Escherichia coli NADPH-dependent ferric-chelate reductase (yqjH) [Q46871]

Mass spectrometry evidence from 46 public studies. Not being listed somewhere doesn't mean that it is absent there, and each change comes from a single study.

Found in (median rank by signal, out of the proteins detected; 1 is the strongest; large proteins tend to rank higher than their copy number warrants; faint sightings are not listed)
cultured cells (Escherichia coli with Escherichia virus T7)  no. 880 of 2700 (1 study)
cultured cells  no. 980 of 2100 (32 studies, middle half 740 to 1100)
cultured cells (Escherichia coli with Eggerthella lenta)  no. 910 of 1300 (1 study)
cultured cells (Escherichia coli with Escherichia phage hildybeyeler)  no. 1200 of 2400 (1 study)
biofilm  no. 1200 of 2200 (2 studies, 980 to 1500)
SNU-C5 cells (Homo sapiens with Escherichia coli)  no. 6200 of 9100 (1 study)

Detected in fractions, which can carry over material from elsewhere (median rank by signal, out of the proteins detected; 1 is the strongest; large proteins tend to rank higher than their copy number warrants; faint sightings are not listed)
cultured cells, soluble fraction  no. 440 of 2100 (1 study)
culture medium (Escherichia phage lambda with Escherichia coli)  no. 440 of 1500 (1 study)
cultured cells, insoluble fraction  no. 570 of 2100 (1 study)

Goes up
Escherichia coli K12 cells recovered from titanium discs after 24 h | nanopillar surface NW-850-5 vs smooth titanium control surface | 3-fold (n=3)
uropathogenic Escherichia coli CFT073 cells grown in MOPS glucose minimal medium | fur deletion vs wild type, anaerobic growth | 6.2-fold (n=3)
uropathogenic Escherichia coli CFT073 cells grown in MOPS glucose minimal medium | fur ryhB double deletion vs wild type, anaerobic growth | 9.8-fold (n=3)
uropathogenic Escherichia coli CFT073 cells grown in MOPS glucose minimal medium | fur ryhB double deletion vs wild type, aerobic growth | 3.3-fold (n=3)
uropathogenic Escherichia coli CFT073 cells grown in MOPS glucose minimal medium | aerobic vs anaerobic growth, wild type | 1.8-fold (n=3); this study has 3 more such comparisons
Escherichia coli K-12 MG1655 cells grown in Gutnick minimal medium and nitrogen-starved for 24 h | hfq deletion vs wild type | 1.6-fold (n=3)
Escherichia coli ATCC 25922 grown to early stationary phase in Mueller-Hinton broth | nitroxoline-resistant mutant M7 vs wild type | 7.9-fold (n=4)
Escherichia coli BW25113 cells grown anaerobically in LB with nitrate | 2,2'-dipyridyl (iron chelation) vs no chelator, in tusA deletion | quantified only in ΔtusA + dipyridyl (n=3)
Escherichia coli K-12 MG1655 cultures in minimal medium | 0.95 mM glyphosate from start (chronic) vs vehicle control | 2.7-fold (n=3)
Escherichia coli K-12 MG1655 cultures in minimal medium | 0.95 mM glyphosate added at 4 h (acute) vs vehicle control | 3-fold (n=3)
human SNU-C5 colorectal cancer cells | EPEC-0 infection (2 h) vs uninfected | 2.4-fold (n=2)
human SNU-C5 colorectal cancer cells | EPEC-1 infection (2 h) vs uninfected | 11-fold (n=2)
human SNU-C5 colorectal cancer cells | EPEC-2 infection (2 h) vs uninfected | 9.1-fold (n=2)
human SNU-C5 colorectal cancer cells | EPEC-1 TirAA infection (2 h) vs uninfected | 13-fold (n=2)

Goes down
biofilms of Escherichia coli strain Ec223 | TMN vs water control | 2.5-fold (n=4)
Escherichia coli K-12 cells growing in LB | 90 min outgrowth vs stationary phase (0 min) | 5.3-fold (n=2)
OOPS interphase (protein-RNA adducts) from UV-cross-linked Escherichia coli K-12 DH5α cells grown in M9LB medium | exponential phase vs lag phase | 1.4-fold (n=3)
Escherichia coli ATCC 25922 grown to early stationary phase in Mueller-Hinton broth | nitroxoline-resistant mutant M10 vs wild type | 1.8-fold (n=4)
Escherichia coli K-12 MG1655 cultures | lon E240K suppressor vs rnpA49 parent, both at 30 C | 2.1-fold (n=2)
Escherichia coli K-12 MG1655 cultures | lon E240K suppressor vs rnpA49 parent, both at 40 C | 2.2-fold (n=2)
Escherichia coli K-12 MG1655 cultures | 5x rnpA49 amplification vs rnpA49 parent, both at 30 C | 2.1-fold (n=2)
Escherichia coli K-12 MG1655 cultures | 5x rnpA49 amplification vs rnpA49 parent, both at 40 C | 3.4-fold (n=2)
Escherichia coli ATCC 25922 cells grown in LB to early stationary phase | corramycin (0.125x MIC) vs DMSO | 2.1-fold (n=4)

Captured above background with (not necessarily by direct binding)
pull-downs from Escherichia coli MG1655 lysate with immobilized DXPS-ABP 1 adducts | DXPS-ABP 1 adduct pull-down vs biotin control | 4.8-fold (n=3, technical repeats)